Pqbp1 (Polyglutamine-binding protein 1), Rattus norvegicus

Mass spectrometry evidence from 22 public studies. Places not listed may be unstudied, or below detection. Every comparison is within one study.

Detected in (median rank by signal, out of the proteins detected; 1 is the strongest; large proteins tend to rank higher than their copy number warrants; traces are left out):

spleen	rank 750 of 2600 (1 study)
PC12 cells	rank 1200 of 3600 (3 studies, 1100 to 2000)
submandibular gland	rank 1500 of 4700 (1 study)
INS-1 cells	rank 1600 of 5000 (1 study)
INS-1E cells	rank 2200 of 10000 (1 study)
INS-1 832/13 cells	rank 1400 of 3200 (1 study)
liver	rank 1800 of 4900 (2 studies, 1200 to 2400)
atrial cardiomyocytes	rank 1800 of 4400 (1 study)
bone marrow mesenchymal stromal cells	rank 2600 of 7300 (1 study)
glomerulus	rank 2400 of 6200 (1 study)
lung	rank 2600 of 6400 (2 studies, 1900 to 3200)
ovary	rank 1600 of 2400 (1 study)
cardiomyocytes	rank 2400 of 4700 (2 studies, 1500 to 3300)
hippocampus	rank 3300 of 8500 (2 studies, 2700 to 4000)
trigeminal ganglion	rank 2500 of 4800 (1 study)
kidney tubules	rank 3000 of 5900 (1 study)
cultured neuronal cells	rank 3800 of 6300 (1 study)
kidney	rank 4200 of 7300 (3 studies, 1700 to 5100)
neurointermediate lobe of pituitary	rank 4700 of 7800 (1 study)

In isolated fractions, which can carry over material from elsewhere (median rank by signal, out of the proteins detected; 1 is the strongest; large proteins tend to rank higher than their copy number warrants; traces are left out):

INS-1E cells, nucleus	rank 1000 of 9300 (1 study)
INS-1E cells, membranes	rank 2100 of 9300 (1 study)

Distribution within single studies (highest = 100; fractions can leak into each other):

spleen 100, liver 51, kidney 26, heart 20, down to testis 8
fractions of INS-1E cells: nucleus 100, whole 25, membranes 24, cytoplasm 19

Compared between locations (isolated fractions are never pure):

cytoplasm vs total lysate, in Rattus norvegicus INS-1E cells: 1.7× lower (n=3)
nucleus vs total lysate, in Rattus norvegicus INS-1E cells: 3.7× higher (n=3)
liver vs brain, in Rattus norvegicus: 3.9× higher (n=8, technical repeats)